# LOC100812117 (40S ribosomal protein S16) in Glycine max

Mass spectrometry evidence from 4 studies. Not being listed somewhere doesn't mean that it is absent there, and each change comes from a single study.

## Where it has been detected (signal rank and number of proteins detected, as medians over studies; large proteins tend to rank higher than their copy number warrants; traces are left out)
• root — #240 of 5500 (1 study)
• miso (microbial community with Glycine max) — #180 of 1200 (1 study)
• tofu — #280 of 1300 (1 study)
• radicle — #520 of 3100 (1 study)
• tempeh (microbial community with Glycine max) — #550 of 1100 (1 study)
• leaf — #820 of 1900 (1 study)